## Kash5 (Protein KASH5) in Mus musculus

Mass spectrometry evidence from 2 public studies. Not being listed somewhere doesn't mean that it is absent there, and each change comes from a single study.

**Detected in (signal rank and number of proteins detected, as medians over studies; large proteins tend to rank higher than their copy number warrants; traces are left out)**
- round spermatids [no. 3900 of 7000 (1 study)]

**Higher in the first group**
- sorted male germ cells from mouse testis | zygotene vs leptotene spermatocytes | 4× (n=3)

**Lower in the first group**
- oocyte-like cells (mini-oocytes) induced in culture from mouse embryonic stem cells vs fully grown oocytes collected from ovaries of mice | 4F mini-oocytes (day 21) vs in vivo fully grown oocytes | 2.6× (n=3)
- oocyte-like cells (mini-oocytes) induced in culture from mouse embryonic stem cells vs fully grown oocytes collected from ovaries of mice | 8F mini-oocytes (day 21) vs in vivo fully grown oocytes | 2.1× (n=3)
- sorted male germ cells from mouse testis | round spermatids vs late diplotene spermatocytes | 1.5× (n=3)